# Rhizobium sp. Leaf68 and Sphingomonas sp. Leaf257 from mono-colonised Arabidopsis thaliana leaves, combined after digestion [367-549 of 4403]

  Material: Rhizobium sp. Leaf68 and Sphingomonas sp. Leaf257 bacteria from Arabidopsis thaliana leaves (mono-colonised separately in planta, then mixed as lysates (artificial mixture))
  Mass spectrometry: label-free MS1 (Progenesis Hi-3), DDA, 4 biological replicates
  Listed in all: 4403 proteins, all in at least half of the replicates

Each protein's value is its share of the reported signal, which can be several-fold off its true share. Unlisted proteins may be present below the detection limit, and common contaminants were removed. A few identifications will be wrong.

| gene or accession | protein | organism | amount (%) |
| --- | --- | --- | --- |
| 1736231.3.peg.2083 | LSU ribosomal protein L2p (L8e) | Rhizobium sp. Leaf68 | 0.048 |
| 1736309.3.peg.4224 | Outer membrane protein assembly factor YaeT | Sphingomonas sp. Leaf257 | 0.047 |
| 1736309.3.peg.3277 | Probable transcriptional regulatory protein YebC | Sphingomonas sp. Leaf257 | 0.047 |
| 1736231.3.peg.1038 | MBL-fold metallo-hydrolase superfamily | Rhizobium sp. Leaf68 | 0.047 |
| 1736309.3.peg.754 | 3-isopropylmalate dehydrogenase (EC 1.1.1.85) | Sphingomonas sp. Leaf257 | 0.047 |
| 1736309.3.peg.491 | Enoyl-[acyl-carrier-protein] reductase | Sphingomonas sp. Leaf257 | 0.046 |
| 1736309.3.peg.472 | hypothetical protein | Sphingomonas sp. Leaf257 | 0.046 |
| 1736231.3.peg.2501 | hypothetical protein | Rhizobium sp. Leaf68 | 0.046 |
| 1736309.3.peg.765 | N-acetylornithine aminotransferase (EC 2.6.1.11) | Sphingomonas sp. Leaf257 | 0.046 |
| 1736309.3.peg.328 | Phosphoribosylaminoimidazole-succinocarboxamide synthase (EC 6.3.2.6) | Sphingomonas sp. Leaf257 | 0.046 |
| 1736231.3.peg.1460 | UTP--glucose-1-phosphate uridylyltransferase (EC 2.7.7.9) | Rhizobium sp. Leaf68 | 0.045 |
| 1736231.3.peg.2102 | SSU ribosomal protein S13p (S18e) | Rhizobium sp. Leaf68 | 0.045 |
| 1736231.3.peg.2039 | Cinnamyl alcohol dehydrogenase/reductase (EC 1.1.1.195) @ Alcohol dehydrogenase (EC 1.1.1.1) | Rhizobium sp. Leaf68 | 0.045 |
| 1736309.3.peg.3691 | NADH-ubiquinone oxidoreductase chain C (EC 1.6.5.3) | Sphingomonas sp. Leaf257 | 0.045 |
| 1736231.3.peg.2044 | Ketol-acid reductoisomerase (NADP(+)) (EC 1.1.1.86) | Rhizobium sp. Leaf68 | 0.045 |
| 1736309.3.peg.3246 | hypothetical protein | Sphingomonas sp. Leaf257 | 0.045 |
| 1736309.3.peg.1724 | Nucleoid-associated protein YaaK | Sphingomonas sp. Leaf257 | 0.045 |
| 1736309.3.peg.329 | Phosphoribosylformylglycinamidine synthase, PurS subunit (EC 6.3.5.3) | Sphingomonas sp. Leaf257 | 0.044 |
| 1736309.3.peg.948 | Flagellin protein FlaA | Sphingomonas sp. Leaf257 | 0.044 |
| 1736309.3.peg.3611 | hypothetical protein | Sphingomonas sp. Leaf257 | 0.044 |
| 1736231.3.peg.1446 | Sodium/bile acid symporter family | Rhizobium sp. Leaf68 | 0.044 |
| 1736309.3.peg.2943 | RidA/YER057c/UK114 superfamily, group 1 | Sphingomonas sp. Leaf257 | 0.044 |
| 1736231.3.peg.2095 | LSU ribosomal protein L6p (L9e) | Rhizobium sp. Leaf68 | 0.044 |
| 1736231.3.peg.2092 | LSU ribosomal protein L5p (L11e) | Rhizobium sp. Leaf68 | 0.043 |
| 1736309.3.peg.454 | hypothetical protein | Sphingomonas sp. Leaf257 | 0.043 |
| 1736231.3.peg.527 | Nucleoside diphosphate kinase (EC 2.7.4.6) | Rhizobium sp. Leaf68 | 0.043 |
| 1736231.3.peg.3058 | Ribonuclease PH (EC 2.7.7.56) | Rhizobium sp. Leaf68 | 0.043 |
| 1736309.3.peg.3699 | Fructose-bisphosphate aldolase class I (EC 4.1.2.13) | Sphingomonas sp. Leaf257 | 0.043 |
| 1736309.3.peg.3768 | Tryptophan halogenase | Sphingomonas sp. Leaf257 | 0.043 |
| 1736309.3.peg.3719 | TonB-dependent receptor | Sphingomonas sp. Leaf257 | 0.043 |
| 1736231.3.peg.422 | NADH-ubiquinone oxidoreductase chain G (EC 1.6.5.3) | Rhizobium sp. Leaf68 | 0.043 |
| 1736309.3.peg.874 | Phosphoglycerate mutase (EC 5.4.2.11) | Sphingomonas sp. Leaf257 | 0.043 |
| 1736309.3.peg.4131 | Uncharacterized monothiol glutaredoxin ycf64-like | Sphingomonas sp. Leaf257 | 0.042 |
| 1736231.3.peg.1057 | 6-phosphogluconolactonase (EC 3.1.1.31), eukaryotic type | Rhizobium sp. Leaf68 | 0.042 |
| 1736309.3.peg.3656 | hypothetical protein | Sphingomonas sp. Leaf257 | 0.042 |
| 1736309.3.peg.2635 | Oxidoreductase, short-chain dehydrogenase/reductase family | Sphingomonas sp. Leaf257 | 0.042 |
| 1736231.3.peg.3695 | 2-oxoglutarate dehydrogenase E1 component (EC 1.2.4.2) | Rhizobium sp. Leaf68 | 0.042 |
| 1736309.3.peg.434 | SSU ribosomal protein S14p (S29e) @ SSU ribosomal protein S14p (S29e), zinc-independent | Sphingomonas sp. Leaf257 | 0.042 |
| 1736309.3.peg.1820 | hypothetical protein | Sphingomonas sp. Leaf257 | 0.042 |
| 1736309.3.peg.3615 | Protein translocase subunit SecA | Sphingomonas sp. Leaf257 | 0.042 |
| 1736309.3.peg.2055 | S-(hydroxymethyl)glutathione dehydrogenase (EC 1.1.1.284) | Sphingomonas sp. Leaf257 | 0.042 |
| 1736309.3.peg.920 | hypothetical protein | Sphingomonas sp. Leaf257 | 0.042 |
| 1736231.3.peg.4644 | hypothetical protein | Rhizobium sp. Leaf68 | 0.042 |
| 1736309.3.peg.863 | Aerobic cobaltochelatase CobS subunit (EC 6.6.1.2) | Sphingomonas sp. Leaf257 | 0.042 |
| 1736309.3.peg.438 | SSU ribosomal protein S17p (S11e) | Sphingomonas sp. Leaf257 | 0.041 |
| 1736231.3.peg.1819 | LSU ribosomal protein L25p | Rhizobium sp. Leaf68 | 0.041 |
| 1736309.3.peg.446 | LSU ribosomal protein L4p (L1e) | Sphingomonas sp. Leaf257 | 0.041 |
| 1736231.3.peg.3449 | 2,3-butanediol dehydrogenase, R-alcohol forming, (R)- and (S)-acetoin-specific (EC 1.1.1.4) | Rhizobium sp. Leaf68 | 0.041 |
| 1736231.3.peg.3270 | Ureidoglycine aminohydrolase | Rhizobium sp. Leaf68 | 0.041 |
| 1736309.3.peg.4108 | Quinone oxidoreductase (EC 1.6.5.5) | Sphingomonas sp. Leaf257 | 0.04 |
| 1736231.3.peg.3778 | Aldose 1-epimerase (EC 5.1.3.3) | Rhizobium sp. Leaf68 | 0.04 |
| 1736309.3.peg.2521 | Phosphoribosylformylglycinamidine synthase, synthetase subunit (EC 6.3.5.3) | Sphingomonas sp. Leaf257 | 0.04 |
| 1736231.3.peg.3888 | IMP cyclohydrolase (EC 3.5.4.10) / Phosphoribosylaminoimidazolecarboxamide formyltransferase (EC 2.1.2.3) | Rhizobium sp. Leaf68 | 0.04 |
| 1736309.3.peg.1950 | Phosphomannomutase (EC 5.4.2.8) | Sphingomonas sp. Leaf257 | 0.04 |
| 1736231.3.peg.998 | Isoleucyl-tRNA synthetase (EC 6.1.1.5) | Rhizobium sp. Leaf68 | 0.04 |
| 1736309.3.peg.124 | Aldo/keto reductase, SCO4109 family | Sphingomonas sp. Leaf257 | 0.04 |
| 1736231.3.peg.3711 | Porphobilinogen deaminase (EC 2.5.1.61) | Rhizobium sp. Leaf68 | 0.04 |
| 1736309.3.peg.1426 | Fumarate hydratase class II (EC 4.2.1.2) | Sphingomonas sp. Leaf257 | 0.04 |
| 1736231.3.peg.3979 | FMNH2-dependent alkanesulfonate monooxygenase (EC 1.14.14.5) | Rhizobium sp. Leaf68 | 0.04 |
| 1736309.3.peg.3890 | Oxidoreductase | Sphingomonas sp. Leaf257 | 0.039 |
| 1736231.3.peg.4194 | Endo-beta-1,3-1,4 glucanase (licheninase) (EC 3.2.1.73) | Rhizobium sp. Leaf68 | 0.039 |
| 1736309.3.peg.3870 | LSU ribosomal protein L33p @ LSU ribosomal protein L33p, zinc-independent | Sphingomonas sp. Leaf257 | 0.039 |
| 1736231.3.peg.1037 | Inosine-5'-monophosphate dehydrogenase (EC 1.1.1.205) / CBS domain | Rhizobium sp. Leaf68 | 0.039 |
| 1736231.3.peg.1539 | Tol-Pal system beta propeller repeat protein TolB | Rhizobium sp. Leaf68 | 0.039 |
| 1736231.3.peg.1565 | Tripartite tricarboxylate transporter TctC family | Rhizobium sp. Leaf68 | 0.039 |
| 1736231.3.peg.2094 | SSU ribosomal protein S8p (S15Ae) | Rhizobium sp. Leaf68 | 0.039 |
| 1736309.3.peg.3169 | Putative phosphatase | Sphingomonas sp. Leaf257 | 0.039 |
| 1736309.3.peg.4148 | Transcriptional regulator | Sphingomonas sp. Leaf257 | 0.039 |
| 1736231.3.peg.2145 | Alanyl-tRNA synthetase (EC 6.1.1.7) | Rhizobium sp. Leaf68 | 0.039 |
| 1736231.3.peg.3224 | Alpha-D-ribose 1-methylphosphonate 5-triphosphate diphosphatase (EC 3.6.1.63) | Rhizobium sp. Leaf68 | 0.039 |
| 1736309.3.peg.1085 | UDP-glucose 6-dehydrogenase (EC 1.1.1.22) | Sphingomonas sp. Leaf257 | 0.039 |
| 1736309.3.peg.780 | competence lipoprotein ComL, putative | Sphingomonas sp. Leaf257 | 0.039 |
| 1736309.3.peg.1666 | Carbamoyl-phosphate synthase large chain (EC 6.3.5.5) | Sphingomonas sp. Leaf257 | 0.039 |
| 1736309.3.peg.853 | Ribose-5-phosphate isomerase B (EC 5.3.1.6) | Sphingomonas sp. Leaf257 | 0.038 |
| 1736231.3.peg.291 | SSU ribosomal protein S4p (S9e) @ SSU ribosomal protein S4p (S9e), zinc-independent | Rhizobium sp. Leaf68 | 0.038 |
| 1736309.3.peg.3868 | AAA family ATPase Cdc48 | Sphingomonas sp. Leaf257 | 0.038 |
| 1736309.3.peg.1994 | hypothetical protein | Sphingomonas sp. Leaf257 | 0.038 |
| 1736231.3.peg.428 | NADH-ubiquinone oxidoreductase chain C (EC 1.6.5.3) | Rhizobium sp. Leaf68 | 0.038 |
| 1736309.3.peg.1822 | 2-isopropylmalate synthase (EC 2.3.3.13) | Sphingomonas sp. Leaf257 | 0.038 |
| 1736309.3.peg.3631 | hypothetical protein | Sphingomonas sp. Leaf257 | 0.038 |
| 1736231.3.peg.1845 | Aspartate aminotransferase (EC 2.6.1.1) | Rhizobium sp. Leaf68 | 0.038 |
| 1736309.3.peg.3445 | Phosphogluconate dehydratase (EC 4.2.1.12) | Sphingomonas sp. Leaf257 | 0.038 |
| 1736231.3.peg.567 | LSU ribosomal protein L9p | Rhizobium sp. Leaf68 | 0.038 |
| 1736309.3.peg.4123 | Succinyl-CoA:3-ketoacid-coenzyme A transferase subunit B (EC 2.8.3.5) | Sphingomonas sp. Leaf257 | 0.038 |
| 1736231.3.peg.1900 | S-(hydroxymethyl)glutathione dehydrogenase (EC 1.1.1.284) | Rhizobium sp. Leaf68 | 0.038 |
| 1736309.3.peg.3533 | hypothetical protein | Sphingomonas sp. Leaf257 | 0.037 |
| 1736231.3.peg.1550 | Phosphoserine aminotransferase (EC 2.6.1.52) | Rhizobium sp. Leaf68 | 0.037 |
| 1736309.3.peg.1277 | Mannose-1-phosphate guanylyltransferase (EC 2.7.7.13) / Mannose-6-phosphate isomerase (EC 5.3.1.8) | Sphingomonas sp. Leaf257 | 0.037 |
| 1736309.3.peg.3975 | Ribose-phosphate pyrophosphokinase (EC 2.7.6.1) | Sphingomonas sp. Leaf257 | 0.037 |
| 1736309.3.peg.3688 | NADH-ubiquinone oxidoreductase chain F (EC 1.6.5.3) | Sphingomonas sp. Leaf257 | 0.037 |
| 1736231.3.peg.1796 | Coproporphyrinogen III oxidase, aerobic (EC 1.3.3.3) | Rhizobium sp. Leaf68 | 0.037 |
| 1736231.3.peg.366 | Biotin carboxyl carrier protein of acetyl-CoA carboxylase | Rhizobium sp. Leaf68 | 0.037 |
| 1736231.3.peg.719 | Transcriptional regulator | Rhizobium sp. Leaf68 | 0.037 |
| 1736231.3.peg.1593 | Adenylosuccinate synthetase (EC 6.3.4.4) | Rhizobium sp. Leaf68 | 0.037 |
| 1736231.3.peg.3830 | Carboxyl-terminal protease (EC 3.4.21.102) | Rhizobium sp. Leaf68 | 0.037 |
| 1736309.3.peg.4115 | Biotin carboxylase of acetyl-CoA carboxylase (EC 6.3.4.14) | Sphingomonas sp. Leaf257 | 0.037 |
| 1736309.3.peg.3761 | Glutathione S-transferase (EC 2.5.1.18) | Sphingomonas sp. Leaf257 | 0.037 |
| 1736309.3.peg.1754 | hypothetical protein | Sphingomonas sp. Leaf257 | 0.037 |
| 1736231.3.peg.682 | Zinc-type alcohol dehydrogenase-like protein | Rhizobium sp. Leaf68 | 0.037 |
| 1736309.3.peg.1990 | Glycine dehydrogenase [decarboxylating] (glycine cleavage system P1 protein) (EC 1.4.4.2) | Sphingomonas sp. Leaf257 | 0.037 |
| 1736309.3.peg.1094 | Dipeptidyl aminopeptidases/acylaminoacyl-peptidases | Sphingomonas sp. Leaf257 | 0.037 |
| 1736309.3.peg.3503 | Rod shape-determining protein MreB | Sphingomonas sp. Leaf257 | 0.037 |
| 1736309.3.peg.3126 | HflC protein | Sphingomonas sp. Leaf257 | 0.037 |
| 1736309.3.peg.2367 | Phosphoribosylformylglycinamidine cyclo-ligase (EC 6.3.3.1) | Sphingomonas sp. Leaf257 | 0.037 |
| 1736231.3.peg.3781 | Outer membrane porin, OmpA family | Rhizobium sp. Leaf68 | 0.036 |
| 1736309.3.peg.1424 | hypothetical protein | Sphingomonas sp. Leaf257 | 0.036 |
| 1736309.3.peg.3051 | Glucose-1-phosphate adenylyltransferase (EC 2.7.7.27) | Sphingomonas sp. Leaf257 | 0.036 |
| 1736309.3.peg.3658 | hypothetical protein | Sphingomonas sp. Leaf257 | 0.036 |
| 1736231.3.peg.3765 | SSU ribosomal protein S16p | Rhizobium sp. Leaf68 | 0.036 |
| 1736231.3.peg.2096 | LSU ribosomal protein L18p (L5e) | Rhizobium sp. Leaf68 | 0.036 |
| 1736231.3.peg.339 | NAD(P)H dehydrogenase (quinone), Type IV (EC 1.6.5.2) | Rhizobium sp. Leaf68 | 0.036 |
| 1736231.3.peg.1089 | Translation initiation factor 1 | Rhizobium sp. Leaf68 | 0.036 |
| 1736231.3.peg.1833 | FIG018229: hypothetical protein | Rhizobium sp. Leaf68 | 0.036 |
| 1736309.3.peg.880 | hypothetical protein | Sphingomonas sp. Leaf257 | 0.036 |
| 1736309.3.peg.3529 | hypothetical protein | Sphingomonas sp. Leaf257 | 0.036 |
| 1736231.3.peg.1893 | hypothetical protein | Rhizobium sp. Leaf68 | 0.036 |
| 1736309.3.peg.436 | LSU ribosomal protein L24p (L26e) | Sphingomonas sp. Leaf257 | 0.035 |
| 1736309.3.peg.2634 | hypothetical protein | Sphingomonas sp. Leaf257 | 0.035 |
| 1736309.3.peg.1992 | Aminomethyltransferase (glycine cleavage system T protein) (EC 2.1.2.10) | Sphingomonas sp. Leaf257 | 0.035 |
| 1736231.3.peg.1450 | Low-specificity L-threonine aldolase (EC 4.1.2.48) | Rhizobium sp. Leaf68 | 0.035 |
| 1736309.3.peg.347 | ATP synthase epsilon chain (EC 3.6.3.14) | Sphingomonas sp. Leaf257 | 0.035 |
| 1736231.3.peg.831 | Sulfate and thiosulfate import ATP-binding protein CysA (EC 3.6.3.25) | Rhizobium sp. Leaf68 | 0.035 |
| 1736231.3.peg.3798 | Aldehyde dehydrogenase B (EC 1.2.1.22) | Rhizobium sp. Leaf68 | 0.035 |
| 1736309.3.peg.445 | LSU ribosomal protein L23p (L23Ae) | Sphingomonas sp. Leaf257 | 0.035 |
| 1736231.3.peg.3723 | Argininosuccinate synthase (EC 6.3.4.5) | Rhizobium sp. Leaf68 | 0.035 |
| 1736309.3.peg.3172 | TonB-dependent receptor | Sphingomonas sp. Leaf257 | 0.035 |
| 1736309.3.peg.2795 | hypothetical protein | Sphingomonas sp. Leaf257 | 0.035 |
| 1736309.3.peg.896 | Outer membrane porin, OmpA family | Sphingomonas sp. Leaf257 | 0.035 |
| 1736231.3.peg.1346 | SSU ribosomal protein S21p | Rhizobium sp. Leaf68 | 0.035 |
| 1736231.3.peg.2798 | Guanine deaminase (EC 3.5.4.3) | Rhizobium sp. Leaf68 | 0.034 |
| 1736231.3.peg.1214 | Translation elongation factor Tu | Rhizobium sp. Leaf68 | 0.034 |
| 1736309.3.peg.2320 | Energy-dependent translational throttle protein EttA | Sphingomonas sp. Leaf257 | 0.034 |
| 1736309.3.peg.1718 | Hydrolase SMc00528, alpha/beta fold family | Sphingomonas sp. Leaf257 | 0.034 |
| 1736309.3.peg.2063 | Encapsulating protein for a DyP-type peroxidase or ferritin-like protein oligomers | Sphingomonas sp. Leaf257 | 0.034 |
| 1736231.3.peg.4624 | Fructokinase (EC 2.7.1.4) | Rhizobium sp. Leaf68 | 0.034 |
| 1736309.3.peg.793 | ATP-dependent RNA helicase Atu1833 | Sphingomonas sp. Leaf257 | 0.034 |
| 1736231.3.peg.1920 | Alcohol dehydrogenase (EC 1.1.1.1) | Rhizobium sp. Leaf68 | 0.034 |
| 1736231.3.peg.1936 | Energy-dependent translational throttle protein EttA | Rhizobium sp. Leaf68 | 0.034 |
| 1736309.3.peg.746 | ATP synthase F0 sector subunit c (EC 3.6.3.14) | Sphingomonas sp. Leaf257 | 0.034 |
| 1736309.3.peg.443 | SSU ribosomal protein S19p (S15e) | Sphingomonas sp. Leaf257 | 0.034 |
| 1736231.3.peg.783 | Cytochrome c-556 | Rhizobium sp. Leaf68 | 0.034 |
| 1736231.3.peg.2106 | LSU ribosomal protein L17p | Rhizobium sp. Leaf68 | 0.034 |
| 1736309.3.peg.221 | Outer membrane component of TAM transport system | Sphingomonas sp. Leaf257 | 0.034 |
| 1736309.3.peg.3455 | Malonyl CoA-acyl carrier protein transacylase (EC 2.3.1.39) | Sphingomonas sp. Leaf257 | 0.034 |
| 1736309.3.peg.4191 | hypothetical protein | Sphingomonas sp. Leaf257 | 0.033 |
| 1736309.3.peg.1956 | RND efflux system, membrane fusion protein | Sphingomonas sp. Leaf257 | 0.033 |
| 1736231.3.peg.4096 | 3-hydroxybutyryl-CoA dehydrogenase (EC 1.1.1.157) | Rhizobium sp. Leaf68 | 0.033 |
| 1736231.3.peg.420 | NADH-ubiquinone oxidoreductase chain I (EC 1.6.5.3) | Rhizobium sp. Leaf68 | 0.033 |
| 1736309.3.peg.2334 | Dihydroxy-acid dehydratase (EC 4.2.1.9) | Sphingomonas sp. Leaf257 | 0.033 |
| 1736309.3.peg.39 | Inner membrane protein translocase and chaperone YidC, long form | Sphingomonas sp. Leaf257 | 0.033 |
| 1736231.3.peg.4367 | Acetyl-coenzyme A carboxyl transferase alpha chain (EC 6.4.1.2) | Rhizobium sp. Leaf68 | 0.033 |
| 1736231.3.peg.2186 | Outer membrane protein assembly factor YaeT | Rhizobium sp. Leaf68 | 0.033 |
| 1736309.3.peg.1399 | Ribonuclease PH (EC 2.7.7.56) | Sphingomonas sp. Leaf257 | 0.033 |
| 1736231.3.peg.3228 | Phosphonate ABC transporter substrate-binding protein PhnD (TC 3.A.1.9.1) | Rhizobium sp. Leaf68 | 0.033 |
| 1736309.3.peg.1003 | Glutamate synthase | Sphingomonas sp. Leaf257 | 0.033 |
| 1736231.3.peg.3818 | LSU ribosomal protein L27p | Rhizobium sp. Leaf68 | 0.033 |
| 1736309.3.peg.2748 | Ferredoxin--NADP(+) reductase (EC 1.18.1.2) @ Flavodoxin--NADP(+) reductase (EC 1.19.1.1) | Sphingomonas sp. Leaf257 | 0.033 |
| 1736231.3.peg.245 | Nucleoside ABC transporter, substrate-binding protein | Rhizobium sp. Leaf68 | 0.033 |
| 1736231.3.peg.1056 | Glucose-6-phosphate 1-dehydrogenase (EC 1.1.1.49) | Rhizobium sp. Leaf68 | 0.033 |
| 1736231.3.peg.3147 | ABC transporter, substrate-binding protein (cluster 11, riboflavin/purine nucleoside/unknown) | Rhizobium sp. Leaf68 | 0.033 |
| 1736309.3.peg.2689 | hypothetical protein | Sphingomonas sp. Leaf257 | 0.033 |
| 1736309.3.peg.1832 | S-(hydroxymethyl)glutathione dehydrogenase (EC 1.1.1.284) | Sphingomonas sp. Leaf257 | 0.032 |
| 1736231.3.peg.2157 | NAD-dependent malic enzyme (EC 1.1.1.38) | Rhizobium sp. Leaf68 | 0.032 |
| 1736309.3.peg.2529 | peptidoglycan binding domain-containing protein | Sphingomonas sp. Leaf257 | 0.032 |
| 1736231.3.peg.3696 | Succinyl-CoA ligase | Rhizobium sp. Leaf68 | 0.032 |
| 1736309.3.peg.2422 | hypothetical protein | Sphingomonas sp. Leaf257 | 0.032 |
| 1736231.3.peg.3789 | Acetyl-CoA synthetase (EC 6.2.1.1) | Rhizobium sp. Leaf68 | 0.032 |
| 1736309.3.peg.2362 | Nucleoside diphosphate kinase (EC 2.7.4.6) | Sphingomonas sp. Leaf257 | 0.032 |
| 1736231.3.peg.3833 | Bacterioferritin (EC 1.16.3.1) | Rhizobium sp. Leaf68 | 0.032 |
| 1736231.3.peg.333 | Protein-L-isoaspartate O-methyltransferase (EC 2.1.1.77) | Rhizobium sp. Leaf68 | 0.032 |
| 1736309.3.peg.4187 | Branched-chain amino acid aminotransferase (EC 2.6.1.42) | Sphingomonas sp. Leaf257 | 0.032 |
| 1736309.3.peg.781 | Mannose-6-phosphate isomerase (EC 5.3.1.8) | Sphingomonas sp. Leaf257 | 0.032 |
| 1736231.3.peg.367 | Biotin carboxylase of acetyl-CoA carboxylase (EC 6.3.4.14) | Rhizobium sp. Leaf68 | 0.032 |
| 1736309.3.peg.2330 | Metallopeptidase | Sphingomonas sp. Leaf257 | 0.032 |
| 1736231.3.peg.510 | 2',3'-cyclic-nucleotide 2'-phosphodiesterase (EC 3.1.4.16) / 3'-nucleotidase (EC 3.1.3.6) | Rhizobium sp. Leaf68 | 0.031 |
| 1736309.3.peg.974 | hypothetical protein | Sphingomonas sp. Leaf257 | 0.031 |
| 1736309.3.peg.2503 | RND efflux system, membrane fusion protein | Sphingomonas sp. Leaf257 | 0.031 |
| 1736231.3.peg.67 | Fumarylpyruvate hydrolase (EC 3.7.1.5) | Rhizobium sp. Leaf68 | 0.031 |
| 1736231.3.peg.4374 | Aerobic cobaltochelatase CobS subunit (EC 6.6.1.2) | Rhizobium sp. Leaf68 | 0.031 |
| 1736309.3.peg.3956 | Methenyltetrahydrofolate cyclohydrolase (EC 3.5.4.9) / Methylenetetrahydrofolate dehydrogenase (NADP+) (EC 1.5.1.5) | Sphingomonas sp. Leaf257 | 0.031 |
| 1736231.3.peg.3467 | DNA polymerase III beta subunit (EC 2.7.7.7) | Rhizobium sp. Leaf68 | 0.031 |
| 1736309.3.peg.3893 | Peptide-methionine (R)-S-oxide reductase MsrB (EC 1.8.4.12) | Sphingomonas sp. Leaf257 | 0.031 |
| 1736231.3.peg.1769 | ATP-dependent Clp protease proteolytic subunit ClpP2 (EC 3.4.21.92) | Rhizobium sp. Leaf68 | 0.031 |